## Proteome of ciprofloxacin-resistant Staphylococcus aureus grown in tryptic soy broth (1 to 239 of 1434)

A ciprofloxacin-resistant Staphylococcus aureus strain was grown in tryptic soy broth (TSB), a rich laboratory medium, and whole-cell proteins were measured by label-free DIA mass spectrometry. Ciprofloxacin is a fluoroquinolone that inhibits DNA gyrase and topoisomerase IV. Staphylococci often resist it through target mutations or through overproduction of efflux pumps such as NorA.

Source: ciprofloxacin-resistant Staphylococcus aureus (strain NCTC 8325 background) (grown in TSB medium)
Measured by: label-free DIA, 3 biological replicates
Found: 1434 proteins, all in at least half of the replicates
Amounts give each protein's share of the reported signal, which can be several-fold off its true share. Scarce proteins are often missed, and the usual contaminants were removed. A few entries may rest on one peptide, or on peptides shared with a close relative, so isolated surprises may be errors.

| Rank | Symbol | Protein name | Amount (%) |
| --- | --- | --- | --- |
| 1 | rpsI | Small ribosomal subunit protein uS9 | 2 |
| 2 | rplQ | Large ribosomal subunit protein bL17 | 1.7 |
| 3 | rplU | Large ribosomal subunit protein bL21 | 1.5 |
| 4 | rpsM | Small ribosomal subunit protein uS13 | 1.4 |
| 5 | rpmA | Large ribosomal subunit protein bL27 | 1.4 |
| 6 | rpsO | Small ribosomal subunit protein uS15 | 1.3 |
| 7 | SAOUHSC_01490 | DNA-binding protein HU, putative | 1.3 |
| 8 | rplD | Large ribosomal subunit protein uL4 | 1.2 |
| 9 | rplR | Large ribosomal subunit protein uL18 | 1.1 |
| 10 | rpsH | Small ribosomal subunit protein uS8 | 1 |
| 11 | rplS | Large ribosomal subunit protein bL19 | 1 |
| 12 | rpsC | Small ribosomal subunit protein uS3 | 0.98 |
| 13 | rpsD | Small ribosomal subunit protein uS4 | 0.93 |
| 14 | rplK | Large ribosomal subunit protein uL11 | 0.91 |
| 15 | rplT | Large ribosomal subunit protein bL20 | 0.91 |
| 16 | rpmC | Large ribosomal subunit protein uL29 | 0.87 |
| 17 | rplY | Large ribosomal subunit protein bL25 | 0.84 |
| 18 | rplM | Large ribosomal subunit protein uL13 | 0.83 |
| 19 | rplF | Large ribosomal subunit protein uL6 | 0.78 |
| 20 | SAOUHSC_00795 | Glyceraldehyde-3-phosphate dehydrogenase | 0.78 |
| 21 | rplE | Large ribosomal subunit protein uL5 | 0.76 |
| 22 | rplX | Large ribosomal subunit protein uL24 | 0.75 |
| 23 | rpsP | Small ribosomal subunit protein bS16 | 0.73 |
| 24 | rpsL | Small ribosomal subunit protein uS12 | 0.73 |
| 25 | SAOUHSC_01041 | Pyruvate dehydrogenase E1 component subunit beta | 0.71 |
| 26 | rplL | Large ribosomal subunit protein bL12 | 0.7 |
| 27 | rplV | Large ribosomal subunit protein uL22 | 0.69 |
| 28 | rplO | Large ribosomal subunit protein uL15 | 0.69 |
| 29 | eno | Enolase | 0.69 |
| 30 | rpsG | Small ribosomal subunit protein uS7 | 0.69 |
| 31 | rpmG1/rpmG2 | Large ribosomal subunit protein bL33A | 0.69 |
| 32 | SAOUHSC_02145 | Uncharacterized protein | 0.68 |
| 33 | rpmD | Large ribosomal subunit protein uL30 | 0.68 |
| 34 | tuf | Elongation factor Tu | 0.66 |
| 35 | rpsQ | Small ribosomal subunit protein uS17 | 0.63 |
| 36 | SAOUHSC_01043 | Dihydrolipoyl dehydrogenase | 0.62 |
| 37 | rplB | Large ribosomal subunit protein uL2 | 0.56 |
| 38 | rplJ | Large ribosomal subunit protein uL10 | 0.55 |
| 39 | tsf | Elongation factor Ts | 0.54 |
| 40 | rpsE | Small ribosomal subunit protein uS5 | 0.53 |
| 41 | rplA | Large ribosomal subunit protein uL1 | 0.49 |
| 42 | fusA | Elongation factor G | 0.48 |
| 43 | rpsB | Small ribosomal subunit protein uS2 | 0.47 |
| 44 | ahpC | Alkyl hydroperoxide reductase C | 0.46 |
| 45 | rpsS | Small ribosomal subunit protein uS19 | 0.45 |
| 46 | fda | Fructose-bisphosphate aldolase class 1 | 0.44 |
| 47 | rpsU | Small ribosomal subunit protein bS21 | 0.44 |
| 48 | rplN | Large ribosomal subunit protein uL14 | 0.43 |
| 49 | SAOUHSC_00488 | Cysteine synthase | 0.42 |
| 50 | SAOUHSC_00703 | Quinolone resistance protein NorA | 0.42 |
| 51 | SAOUHSC_01040 | Pyruvate dehydrogenase E1 component subunit alpha | 0.41 |
| 52 | atpA | ATP synthase subunit alpha | 0.39 |
| 53 | deoD | Purine nucleoside phosphorylase DeoD-type | 0.39 |
| 54 | ldh1 | L-lactate dehydrogenase 1 | 0.37 |
| 55 | SAOUHSC_01042 | Dihydrolipoamide acetyltransferase component of pyruvate dehydrogenase complex | 0.37 |
| 56 | rpsF | Small ribosomal subunit protein bS6 | 0.37 |
| 57 | rplP | Large ribosomal subunit protein uL16 | 0.35 |
| 58 | SAOUHSC_00717 | DM13 domain-containing protein | 0.34 |
| 59 | pyk | Pyruvate kinase | 0.34 |
| 60 | pyrH | Uridylate kinase | 0.34 |
| 61 | SAOUHSC_00712 | NADP-dependent oxidoreductase domain-containing protein | 0.33 |
| 62 | SAOUHSC_01605 | 6-phosphogluconate dehydrogenase, decarboxylating | 0.33 |
| 63 | efp | Elongation factor P | 0.33 |
| 64 | clpP | ATP-dependent Clp protease proteolytic subunit | 0.33 |
| 65 | rpsK | Small ribosomal subunit protein uS11 | 0.33 |
| 66 | sarA | Transcriptional regulator SarA | 0.32 |
| 67 | acpP | Acyl carrier protein | 0.32 |
| 68 | SAOUHSC_02366 | Fructose-bisphosphate aldolase | 0.31 |
| 69 | traP | Signal transduction protein TRAP | 0.3 |
| 70 | rpoA | DNA-directed RNA polymerase subunit alpha | 0.3 |
| 71 | sarS | HTH-type transcriptional regulator SarS | 0.3 |
| 72 | rplC | Large ribosomal subunit protein uL3 | 0.3 |
| 73 | SAOUHSC_02699 | Amino acid ABC transporter substrate-binding protein | 0.3 |
| 74 | pgk | Phosphoglycerate kinase | 0.3 |
| 75 | ureA | Urease subunit gamma | 0.29 |
| 76 | rpmE2 | Large ribosomal subunit protein bL31B | 0.29 |
| 77 | menB | 1,4-dihydroxy-2-naphthoyl-CoA synthase | 0.28 |
| 78 | SAOUHSC_01747 | Preprotein translocase, YajC subunit | 0.28 |
| 79 | pyrE | Orotate phosphoribosyltransferase | 0.28 |
| 80 | rpmJ | Large ribosomal subunit protein bL36 | 0.28 |
| 81 | pfkA | ATP-dependent 6-phosphofructokinase | 0.27 |
| 82 | mqo | Probable malate:quinone oxidoreductase | 0.26 |
| 83 | tpx | Thiol peroxidase | 0.26 |
| 84 | SAOUHSC_00574 | Phosphate acetyltransferase | 0.26 |
| 85 | tig | Trigger factor | 0.25 |
| 86 | ribH | 6,7-dimethyl-8-ribityllumazine synthase | 0.25 |
| 87 | guaB | Inosine-5'-monophosphate dehydrogenase | 0.25 |
| 88 | rpoE | Probable DNA-directed RNA polymerase subunit delta | 0.25 |
| 89 | dnaK | Chaperone protein DnaK | 0.24 |
| 90 | SAOUHSC_00708 | Fructose specific permease, putative | 0.24 |
| 91 | atpD | ATP synthase subunit beta | 0.24 |
| 92 | ureG | Urease accessory protein UreG | 0.24 |
| 93 | ppaC | Probable manganese-dependent inorganic pyrophosphatase | 0.24 |
| 94 | SAOUHSC_01855 | UPF0478 protein SAOUHSC_01855 | 0.24 |
| 95 | codY | Global transcriptional regulator CodY | 0.23 |
| 96 | rpmF | Large ribosomal subunit protein bL32 | 0.23 |
| 97 | SAOUHSC_01814 | UspA domain-containing protein | 0.23 |
| 98 | SAOUHSC_02698 | Amino acid ABC transproter, permease protein, putative | 0.22 |
| 99 | SAOUHSC_00878 | Type II NADH:quinone oxidoreductase | 0.22 |
| 100 | pgi | Glucose-6-phosphate isomerase | 0.22 |
| 101 | rqcP | RQC P-site tRNA stabilizing factor | 0.22 |
| 102 | pdxS | Pyridoxal 5'-phosphate synthase subunit PdxS | 0.21 |
| 103 | SAOUHSC_02430 | ABC transporter periplasmic binding protein, putative | 0.21 |
| 104 | SAOUHSC_01029 | Phosphoenolpyruvate-protein phosphotransferase | 0.21 |
| 105 | rplW | Large ribosomal subunit protein uL23 | 0.21 |
| 106 | ackA | Acetate kinase | 0.21 |
| 107 | metK | S-adenosylmethionine synthase | 0.2 |
| 108 | fabI | Enoyl-[acyl-carrier-protein] reductase [NADPH] FabI | 0.2 |
| 109 | ftsZ | Cell division protein FtsZ | 0.19 |
| 110 | SAOUHSC_01901 | Transaldolase | 0.19 |
| 111 | SAOUHSC_01287 | Glutamine synthetase | 0.19 |
| 112 | tpiA | Triosephosphate isomerase | 0.19 |
| 113 | frr | Ribosome-recycling factor | 0.18 |
| 114 | fabZ | 3-hydroxyacyl-[acyl-carrier-protein] dehydratase FabZ | 0.18 |
| 115 | SAOUHSC_00851 | Iron-sulfur cluster assembly SufBD family protein SAOUHSC_00851 | 0.18 |
| 116 | SAOUHSC_00785 | Thioredoxin reductase | 0.18 |
| 117 | floA | Flotillin-like protein FloA | 0.18 |
| 118 | SAOUHSC_00848 | Fe-S cluster assembly protein SufD | 0.18 |
| 119 | lysS | Lysine--tRNA ligase | 0.17 |
| 120 | SAOUHSC_01337 | Transketolase | 0.17 |
| 121 | rpoC | DNA-directed RNA polymerase subunit beta' | 0.17 |
| 122 | SAOUHSC_01430 | PTS system glucose-specific EIIA component | 0.17 |
| 123 | rpoB | DNA-directed RNA polymerase subunit beta | 0.17 |
| 124 | qoxB | Probable quinol oxidase subunit 1 | 0.16 |
| 125 | ureE | Urease accessory protein UreE | 0.16 |
| 126 | prsA | Foldase protein PrsA | 0.16 |
| 127 | infC | Translation initiation factor IF-3 | 0.16 |
| 128 | SAOUHSC_02096 | YtxH domain-containing protein | 0.16 |
| 129 | gatA | Glutamyl-tRNA(Gln) amidotransferase subunit A | 0.16 |
| 130 | ftnA | Bacterial non-heme ferritin | 0.16 |
| 131 | SAOUHSC_01979 | HTH cro/C1-type domain-containing protein | 0.16 |
| 132 | glyQS | Glycine--tRNA ligase | 0.15 |
| 133 | SAOUHSC_02830 | D-lactate dehydrogenase | 0.15 |
| 134 | asp23 | Alkaline shock protein 23 | 0.15 |
| 135 | SAOUHSC_01933 | site-specific DNA-methyltransferase (adenine-specific) | 0.15 |
| 136 | SAOUHSC_00819 | Cold shock protein CspA | 0.15 |
| 137 | SAOUHSC_00204 | nitric oxide dioxygenase | 0.15 |
| 138 | SAOUHSC_01977 | UPF0342 protein SAOUHSC_01977 | 0.15 |
| 139 | asnS | Asparagine--tRNA ligase | 0.15 |
| 140 | SAOUHSC_00702 | PPC domain-containing protein | 0.15 |
| 141 | pyrG | CTP synthase | 0.15 |
| 142 | SAOUHSC_02554 | Fe/B12 periplasmic-binding domain-containing protein | 0.15 |
| 143 | SAOUHSC_01493 | Small ribosomal subunit protein bS1 | 0.14 |
| 144 | SAOUHSC_00135 | DUF4242 domain-containing protein | 0.14 |
| 145 | pnp | Polyribonucleotide nucleotidyltransferase | 0.14 |
| 146 | gatB | Aspartyl/glutamyl-tRNA(Asn/Gln) amidotransferase subunit B | 0.14 |
| 147 | upp | Uracil phosphoribosyltransferase | 0.14 |
| 148 | adk | Adenylate kinase | 0.14 |
| 149 | SAOUHSC_00716 | DoxX family protein | 0.14 |
| 150 | sodA | Superoxide dismutase [Mn] 1 | 0.14 |
| 151 | groEL | Chaperonin GroEL | 0.14 |
| 152 | grpE | Protein GrpE | 0.14 |
| 153 | SAOUHSC_00710 | N-acetylglucosamine-6-phosphate deacetylase | 0.13 |
| 154 | qoxA | Probable quinol oxidase subunit 2 | 0.13 |
| 155 | SAOUHSC_02909 | Dihydroorotate dehydrogenase (quinone) | 0.13 |
| 156 | SAOUHSC_01054 | UPF0637 protein SAOUHSC_01054 | 0.13 |
| 157 | ldh2 | L-lactate dehydrogenase 2 | 0.13 |
| 158 | SAOUHSC_01336 | UPF0291 protein SAOUHSC_01336 | 0.13 |
| 159 | SAOUHSC_01382 | Permease | 0.13 |
| 160 | SAOUHSC_01192 | Uncharacterized protein | 0.13 |
| 161 | rplI | Large ribosomal subunit protein bL9 | 0.13 |
| 162 | saeR | Response regulator SaeR | 0.13 |
| 163 | rpsT | Small ribosomal subunit protein bS20 | 0.13 |
| 164 | def | Peptide deformylase | 0.13 |
| 165 | SAOUHSC_00847 | ABC transporter, ATP-binding protein, putative | 0.13 |
| 166 | ftsA | Cell division protein FtsA | 0.12 |
| 167 | pyrC | Dihydroorotase | 0.12 |
| 168 | SAOUHSC_01338 | UPF0154 protein SAOUHSC_01338 | 0.12 |
| 169 | guaA | GMP synthase [glutamine-hydrolyzing] | 0.12 |
| 170 | SAOUHSC_00743 | ribonucleoside-diphosphate reductase | 0.12 |
| 171 | trxA | Thioredoxin | 0.12 |
| 172 | SAOUHSC_02135 | Prephenate dehydratase | 0.12 |
| 173 | clpX | ATP-dependent Clp protease ATP-binding subunit ClpX | 0.12 |
| 174 | glpD | Aerobic glycerol-3-phosphate dehydrogenase | 0.12 |
| 175 | nusA | Transcription termination/antitermination protein NusA | 0.12 |
| 176 | pyrB | Aspartate carbamoyltransferase catalytic subunit | 0.12 |
| 177 | SAOUHSC_02150 | Thioredoxin family protein | 0.12 |
| 178 | atpH | ATP synthase subunit delta | 0.12 |
| 179 | SAOUHSC_01907 | NADP-dependent oxidoreductase domain-containing protein | 0.12 |
| 180 | SAOUHSC_00483 | S1 RNA binding domain protein | 0.11 |
| 181 | thrS | Threonine--tRNA ligase | 0.11 |
| 182 | pdxT | Pyridoxal 5'-phosphate synthase subunit PdxT | 0.11 |
| 183 | SAOUHSC_00705 | Cys-tRNA(Pro)/Cys-tRNA(Cys) deacylase | 0.11 |
| 184 | SAOUHSC_01837 | 1-acyl-sn-glycerol-3-phosphate acyltransferases domain protein | 0.11 |
| 185 | glmM | Phosphoglucosamine mutase | 0.11 |
| 186 | rot | HTH-type transcriptional regulator rot | 0.11 |
| 187 | purD | Phosphoribosylamine--glycine ligase | 0.11 |
| 188 | ureB | Urease subunit beta | 0.11 |
| 189 | tarI | Ribitol-5-phosphate cytidylyltransferase 1 | 0.11 |
| 190 | SAOUHSC_00422 | Trans-sulfuration enzyme family protein, putative | 0.11 |
| 191 | panB | 3-methyl-2-oxobutanoate hydroxymethyltransferase | 0.11 |
| 192 | SAOUHSC_00002 | Beta sliding clamp | 0.11 |
| 193 | metG | Methionine--tRNA ligase | 0.11 |
| 194 | SAOUHSC_00937 | Oligopeptidase F | 0.11 |
| 195 | SAOUHSC_01199 | 3-oxoacyl-[acyl-carrier-protein] reductase | 0.11 |
| 196 | infB | Translation initiation factor IF-2 | 0.1 |
| 197 | gpmI | 2,3-bisphosphoglycerate-independent phosphoglycerate mutase | 0.1 |
| 198 | SAOUHSC_02381 | Ferritin/DPS domain-containing protein | 0.1 |
| 199 | glmS | Glutamine--fructose-6-phosphate aminotransferase [isomerizing] | 0.1 |
| 200 | SAOUHSC_02849 | Pyruvate oxidase, putative | 0.1 |
| 201 | SAOUHSC_00536 | Branched-chain-amino-acid aminotransferase | 0.1 |
| 202 | saeS | Histidine protein kinase SaeS | 0.1 |
| 203 | aspS | Aspartate--tRNA ligase | 0.1 |
| 204 | cshA | DEAD-box ATP-dependent RNA helicase CshA | 0.099 |
| 205 | SAOUHSC_01362 | Tautomerase | 0.099 |
| 206 | SAOUHSC_00325 | Efem/EfeO family lipoprotein | 0.098 |
| 207 | greA | Transcription elongation factor GreA | 0.098 |
| 208 | dltA | D-alanine--D-alanyl carrier protein ligase | 0.098 |
| 209 | carB | Carbamoyl phosphate synthase large chain | 0.097 |
| 210 | SAOUHSC_01732 | Iron-sulfur cluster regulator IscR | 0.097 |
| 211 | glyA | Serine hydroxymethyltransferase | 0.097 |
| 212 | atpF | ATP synthase subunit b | 0.097 |
| 213 | hisS | Histidine--tRNA ligase | 0.096 |
| 214 | secY | Protein translocase subunit SecY | 0.096 |
| 215 | rnj2 | Ribonuclease J 2 | 0.095 |
| 216 | SAOUHSC_00891 | Putative peptidyl-prolyl cis-trans isomerase | 0.095 |
| 217 | SAOUHSC_01799 | Sensor protein kinase WalK | 0.094 |
| 218 | SAOUHSC_00139 | Acyl-CoA dehydrogenase | 0.094 |
| 219 | ssaA2 | Staphylococcal secretory antigen ssaA2 | 0.094 |
| 220 | SAOUHSC_01987 | Glucosamine-6-phosphate isomerase | 0.094 |
| 221 | gcvT | Aminomethyltransferase | 0.093 |
| 222 | rpmB | Large ribosomal subunit protein bL28 | 0.093 |
| 223 | SAOUHSC_00749 | Fe/B12 periplasmic-binding domain-containing protein | 0.092 |
| 224 | SAOUHSC_01721 | UPF0297 protein SAOUHSC_01721 | 0.092 |
| 225 | ahpF | Alkyl hydroperoxide reductase subunit F | 0.091 |
| 226 | SAOUHSC_02860 | HMG-CoA synthase, putative | 0.091 |
| 227 | gltX | Glutamate--tRNA ligase | 0.091 |
| 228 | ftsH | ATP-dependent zinc metalloprotease FtsH | 0.091 |
| 229 | SAOUHSC_00690 | Uncharacterized protein | 0.091 |
| 230 | SAOUHSC_00903 | Signal peptidase I | 0.09 |
| 231 | ureC | Urease subunit alpha | 0.09 |
| 232 | SAOUHSC_02581 | DUF1641 domain-containing protein | 0.09 |
| 233 | sepF | Cell division protein SepF | 0.088 |
| 234 | ychF | Ribosome-binding ATPase YchF | 0.088 |
| 235 | serS | Serine--tRNA ligase | 0.088 |
| 236 | SAOUHSC_00921 | 3-oxoacyl-[acyl-carrier-protein] synthase 2 | 0.086 |
| 237 | SAOUHSC_01858 | tRNA-binding domain-containing protein | 0.086 |
| 238 | SAOUHSC_01193 | Uncharacterized protein SAOUHSC_01193 | 0.086 |
| 239 | SAOUHSC_01346 | Glycine betaine transporter, putative | 0.085 |

Ribosomal proteins make up most of the top of the list, alongside glycolytic enzymes (glyceraldehyde-3-phosphate dehydrogenase, enolase, aldolase), pyruvate dehydrogenase subunits and elongation factors Tu, Ts and G. The NorA quinolone efflux pump ranks unusually high for a membrane transporter, which fits a role in this strain's resistance.